== MTG1 Mitochondrial ribosome-associated GTPase 1 in Homo sapiens (entries 1 to 158 of 317) ==

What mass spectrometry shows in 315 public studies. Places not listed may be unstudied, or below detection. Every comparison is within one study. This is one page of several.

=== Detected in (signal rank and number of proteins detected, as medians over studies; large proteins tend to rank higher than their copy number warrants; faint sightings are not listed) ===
• vertebra bone marrow	no. 300 of 5400 (1 study)
• pelvis bone marrow	no. 360 of 5500 (1 study)
• pelvis	no. 1000 of 5400 (1 study)
• skull bone marrow	no. 1500 of 4300 (1 study)
• Mast97 cells	no. 2300 of 8700 (1 study)
• vertebra	no. 2000 of 5700 (1 study)
• iPSC-derived endothelial cells	no. 2200 of 6700 (1 study)
• occipital artery	no. 1800 of 4200 (1 study)
• KCNR cells	no. 2600 of 8700 (1 study)
• SK-MEL-147 cells	no. 2500 of 8000 (1 study)
• valve interstitial cells	no. 2500 of 7600 (1 study)
• MAST109 cells	no. 2700 of 8700 (1 study)
• temporal artery	no. 1900 of 4200 (1 study)
• MD55A3 cells	no. 2700 of 7700 (1 study)
• glioblastoma cells	no. 2700 of 7200 (3 studies, 2500 to 4700)
• proximal tubular epithelial cells	no. 2600 of 6400 (1 study)
• NLF cells	no. 2000 of 3600 (1 study)
• bladder cancer cell lines	no. 2300 of 4900 (1 study)
• NCI-H660 cells	no. 3300 of 9500 (1 study)
• BE(2)-C cells	no. 2900 of 7400 (1 study)
• HepG2 cells	no. 3000 of 7700 (13 studies, middle half 2400 to 3800)
• SU.86.86 cells	no. 3100 of 7900 (1 study)
• prostate tumor orthograft (Homo sapiens with Mus musculus)	no. 1900 of 3000 (1 study)
• N/TERT-1 keratinocytes	no. 2900 of 6900 (1 study)
• mesangial cells	no. 2900 of 6800 (1 study)
• cancer cell lines	no. 3000 of 6900 (2 studies, 2100 to 3800)
• embryonic stem cells	no. 3200 of 8100 (4 studies, 2900 to 4200)
• A549-hACE2 cells	no. 3000 of 6700 (1 study)
• HPAC cells	no. 2800 of 6100 (1 study)
• Huh7 cells (Homo sapiens with Severe acute respiratory syndrome coronavirus 2)	no. 2800 of 5900 (2 studies, 1900 to 3700)
• KYSE-270 cells	no. 3300 of 8300 (1 study)
• 143B cells	no. 2500 of 4500 (1 study)
• NBL-S cells	no. 2300 of 3900 (1 study)
• U2OS cells	no. 3300 of 7600 (7 studies, 2800 to 4900)
• TT cells	no. 3400 of 8100 (1 study)
• A549-hACE2 cells (Homo sapiens with Severe acute respiratory syndrome coronavirus 2)	no. 3100 of 6700 (1 study)
• Panc-1 cells	no. 3100 of 6800 (4 studies, 1300 to 3600)
• MEL202 R625G-DEG cells	no. 3400 of 7900 (1 study)
• THP-1 macrophages	no. 2800 of 5500 (1 study)
• SK-N-SH cells (Homo sapiens with Severe acute respiratory syndrome coronavirus 2)	no. 2600 of 4600 (1 study)
• iPSC-derived myoblasts	no. 2900 of 5700 (1 study)
• 22Rv1 cells	no. 2900 of 5800 (2 studies, 2700 to 3200)
• TEX cells	no. 3200 of 6800 (1 study)
• NCI-H1975 cells	no. 3500 of 7900 (1 study)
• mesenchymal stem cells	no. 3200 of 6800 (1 study)
• BLM cells	no. 3400 of 7700 (1 study)
• THP-1 cells	no. 2900 of 5500 (4 studies, 1800 to 3900)
• hESC-derived organoids	no. 3300 of 7200 (1 study)
• CD4+ T cells	no. 3400 of 7700 (1 study)
• OV231 cells	no. 3300 of 7200 (1 study)
• SH-SY5Y cells	no. 3600 of 8400 (9 studies, middle half 3500 to 4200)
• Caco-2 cells	no. 3300 of 7100 (2 studies, 2700 to 4000)
• SUM159PT cells	no. 3000 of 5600 (1 study)
• kidney tubulointerstitium	no. 3300 of 6800 (1 study)
• skin tumor	no. 3200 of 6500 (1 study)
• H1299 cells	no. 3500 of 7500 (2 studies, 3300 to 3600)
• prostate cancer cells	no. 3700 of 8400 (2 studies, 3600 to 3900)
• dermal microvascular endothelial cells	no. 3300 of 6500 (1 study)
• fibroblasts (Homo sapiens with Human betaherpesvirus 5)	no. 3400 of 6900 (1 study)
• MCF7 and T47D cells	no. 3500 of 7400 (1 study)
• embryoid bodies	no. 3500 of 7200 (1 study)
• iPSC-derived cardiomyocytes	no. 3300 of 6400 (4 studies, 2700 to 3700)
• DAOY cells	no. 3500 of 7000 (1 study)
• Ramos cells	no. 3400 of 6700 (2 studies, 3100 to 3600)
• A549 cells (Homo sapiens with Influenza A virus)	no. 3800 of 8600 (3 studies, 3700 to 4100)
• HT-1080 cells	no. 3800 of 8500 (2 studies, 3700 to 4000)
• QBI-293 cells	no. 3500 of 7000 (1 study)
• AGS cells	no. 3000 of 5300 (3 studies, 2900 to 4400)
• LPS141 cells	no. 3800 of 8200 (1 study)
• Hs 578T cells	no. 3200 of 5800 (1 study)
• induced pluripotent stem cells	no. 3700 of 7800 (10 studies, middle half 2900 to 4300)
• RD cells	no. 3700 of 7700 (2 studies, 3100 to 4300)
• MM.1S cells	no. 3700 of 7600 (2 studies, 2900 to 4500)
• IMR-90 cells	no. 3600 of 7500 (1 study)
• SW480 cells	no. 3900 of 8500 (3 studies, 3600 to 4800)
• GP2d cells	no. 3500 of 6700 (1 study)
• OVCAR-3 cells	no. 3900 of 8700 (2 studies, 3200 to 4700)
• A549 cells (Homo sapiens with Simian adenovirus Y25 with Severe acute respiratory syndrome coronavirus 2)	no. 3400 of 6400 (1 study)
• OCI-Ly1 cells	no. 3800 of 7900 (1 study)
• MDA-MB-231 cells	no. 4100 of 9300 (5 studies, 1900 to 4600)
• Huh7 cells (Homo sapiens with MERS coronavirus)	no. 3500 of 6900 (1 study)
• U-87 MG cells	no. 3800 of 7900 (2 studies, 3100 to 4500)
• SK-MEL-239 cells	no. 2900 of 4700 (1 study)
• HFFF-TERT fibroblasts (Homo sapiens with Human betaherpesvirus 5)	no. 3800 of 7800 (1 study)
• HaCaT cells (Homo sapiens with Human alphaherpesvirus 1)	no. 3500 of 6600 (1 study)
• cancer-associated fibroblasts	no. 3500 of 6700 (2 studies, 3400 to 3600)
• HUVEC	no. 3700 of 7500 (4 studies, 2300 to 4900)
• A-498 cells	no. 3700 of 7400 (1 study)
• LS1034 cells	no. 3900 of 7900 (1 study)
• SK-MEL-28 cells	no. 4500 of 11000 (1 study)
• SNU-423 cells	no. 3600 of 6600 (1 study)
• MCF10A cells	no. 3700 of 7200 (5 studies, 3200 to 4600)
• MIA PaCa-2 cells	no. 3600 of 6500 (4 studies, 3400 to 3700)
• neural progenitor cells	no. 3800 of 7500 (2 studies, 3700 to 3900)
• A549 cells (Homo sapiens with Human adenovirus C serotype 5)	no. 3300 of 5600 (1 study)
• DLD-1 cells	no. 4200 of 8900 (3 studies, 2400 to 4800)
• mobilized peripheral blood CD34+ cells	no. 4100 of 8300 (1 study)
• HaCaT cells	no. 4100 of 8400 (3 studies, 3300 to 4600)
• kidney tubular epithelial cells	no. 4300 of 9200 (1 study)
• SK-N-BE(2) cells	no. 3600 of 6600 (2 studies, 3400 to 3800)
• LNCaP cells	no. 3600 of 6400 (4 studies, 1900 to 4400)
• Caco-2 cells (Homo sapiens with Severe acute respiratory syndrome coronavirus 2)	no. 3100 of 4900 (3 studies, 3100 to 4100)
• pancreatic cancer cells	no. 3600 of 6300 (3 studies, 2100 to 3600)
• NB1 cells	no. 4100 of 8300 (2 studies, 4000 to 4200)
• HT-29 cells	no. 4300 of 9100 (3 studies, 3600 to 4500)
• ovarian clear cell carcinoma cells	no. 3500 of 6100 (1 study)
• 293T cells	no. 3900 of 7600 (1 study)
• induced neurons	no. 4000 of 7600 (3 studies, 3200 to 4600)
• Hep3B2.1-7 cells	no. 3700 of 6600 (1 study)
• OE33 cells	no. 3400 of 5500 (1 study)
• 293T cells (Homo sapiens with Severe acute respiratory syndrome coronavirus 2)	no. 4000 of 7600 (1 study)
• Calu-3 cells	no. 3900 of 7400 (2 studies, 3900 to 4000)
• A431 cells	no. 4100 of 8000 (2 studies, 3600 to 4600)
• HEK293T cells (Homo sapiens with Severe acute respiratory syndrome coronavirus 2)	no. 3300 of 5200 (1 study)
• SK-BR-3 cells	no. 3400 of 5600 (1 study)
• A549 cells	no. 4000 of 7500 (13 studies, middle half 3500 to 4300)
• lymphoma cell lines	no. 4400 of 9100 (1 study)
• kidney	no. 3400 of 5400 (2 studies, 2400 to 4400)
• LS180 cells	no. 4800 of 11000 (1 study)
• lung endothelial cells	no. 4300 of 8500 (1 study)
• SW1463 cells	no. 4300 of 8600 (1 study)
• HEK293 cells	no. 4200 of 7900 (14 studies, middle half 3300 to 4800)
• pericytes	no. 3800 of 6500 (1 study)
• Huh7 cells	no. 4200 of 7900 (6 studies, 3500 to 5800)
• VCaP cells	no. 3700 of 6300 (2 studies, 3600 to 3800)
• MCF-7 cells	no. 4200 of 7800 (10 studies, middle half 3300 to 4700)
• VL-17A cells	no. 3700 of 6100 (1 study)
• Flp-In 293 cells	no. 4100 of 7700 (1 study)
• colon goblet cells	no. 3900 of 6800 (1 study)
• SEM cells	no. 4300 of 8100 (1 study)
• cholangiocytes	no. 4100 of 7500 (1 study)
• HEL cells	no. 3500 of 5500 (1 study)
• LNCaP AI cells	no. 3900 of 6700 (1 study)
• KM12C cells	no. 4000 of 6800 (1 study)
• induced hepatocytes	no. 3700 of 5900 (1 study)
• SKOV3-IP1 cells	no. 3800 of 6300 (1 study)
• Calu-3 cells (Homo sapiens with Severe acute respiratory syndrome coronavirus 2)	no. 4200 of 7400 (3 studies, 4000 to 4700)
• HEK293T cells	no. 4100 of 7300 (13 studies, middle half 3400 to 4600)
• MV4-11 cells	no. 4400 of 8400 (2 studies, 4300 to 4600)
• WM239A cells	no. 4100 of 7100 (1 study)
• NCI-H929 cells	no. 4500 of 8500 (1 study)
• kidney endothelial cells	no. 4500 of 8500 (1 study)
• A375 cells	no. 4400 of 8000 (4 studies, 3700 to 5400)
• K562 cells	no. 4300 of 7600 (2 studies, 4200 to 4400)
• NCI-H2030 cells	no. 3900 of 6200 (1 study)
• Panc 10.05 cells	no. 3600 of 5500 (1 study)
• KM12 cells	no. 4000 of 6700 (1 study)
• iPSC-derived neural cells	no. 4500 of 8300 (1 study)
• Jurkat cells	no. 4500 of 8400 (3 studies, 3000 to 5700)
• liver endothelial cells	no. 4500 of 8400 (1 study)
• aortic endothelial cells	no. 4600 of 8600 (1 study)
• fibroblasts	no. 4200 of 7300 (3 studies, 3600 to 4500)
• H4 cells	no. 3600 of 5100 (1 study)
• Flp-In T-REx 293 cells	no. 4500 of 8300 (1 study)
• MelJuSo cells	no. 4100 of 6700 (1 study)
• MDA-MB-468 cells	no. 5200 of 11000 (1 study)
• transplanted colon organoids	no. 4100 of 6700 (1 study)
• endothelial colony forming cells	no. 4600 of 8300 (1 study)